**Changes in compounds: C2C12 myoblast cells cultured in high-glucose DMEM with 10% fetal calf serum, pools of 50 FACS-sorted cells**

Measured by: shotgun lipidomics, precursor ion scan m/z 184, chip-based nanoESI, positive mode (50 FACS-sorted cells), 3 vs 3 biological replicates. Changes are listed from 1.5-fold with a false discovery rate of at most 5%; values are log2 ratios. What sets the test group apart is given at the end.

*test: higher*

| metabolite | log2 ratio | same direction in |
| --- | --- | --- |
| PC 38:6 | +4.1 | 3/3 |
| PC 40:7 | +3.9 | 3/3 |
| PC O-40:7 | +3.2 | 3/3 |
| PC 38:7 | +3.2 | 3/3 |
| PC 40:6 | +3.2 | 3/3 |
| PC O-38:6 | +3.0 | 3/3 |
| PC O-40:6 | +2.1 | 3/3 |
| PC 36:0 | +1.8 | 3/3 |
| PC 36:5 | +1.1 | 3/3 |
| PC O-40:8 | +0.8 | 3/3 |

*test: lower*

| compound | log2 ratio | same direction in |
| --- | --- | --- |
| PC 40:5 | -1.3 | 3/3 |
| PC O-38:1 | -0.7 | 3/3 |
| PC 34:3 | -0.7 | 3/3 |

The two groups: DHA vs vehicle control. Mouse C2C12 myoblasts were incubated overnight with 50 µM BSA-bound docosahexaenoic acid (DHA, 22:6 omega-3) or ethanol vehicle, then sorted by flow cytometry into pools of 50 cells. Mammalian cells cannot make omega-3 fatty acids, so phosphatidylcholines with six or more double bonds largely report uptake of the supplied DHA. Lipids were measured by nanoelectrospray shotgun lipidomics using a phosphocholine precursor ion scan, which gives sum compositions only.

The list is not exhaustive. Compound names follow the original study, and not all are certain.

PC 38:6, PC 40:7, PC 38:7 and PC 40:6 rise roughly ninefold or more, as does the ether species PC O-40:7, and PC O-38:6 rises about eightfold, showing that DHA-containing phosphatidylcholines can be tracked in samples of only 50 cells. PC 40:5 falls, consistent with DHA replacing another polyunsaturated chain.